## Coenzyme Q7

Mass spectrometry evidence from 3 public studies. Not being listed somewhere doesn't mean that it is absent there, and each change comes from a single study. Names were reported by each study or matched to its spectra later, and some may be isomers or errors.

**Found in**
* CD8+ T cells (Mus musculus): 1 study
* tachyzoites (Toxoplasma gondii): 1 study

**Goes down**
* LPS plus IFNγ vs untreated [bone marrow-derived macrophages from mice]: 3.2-fold (n=4)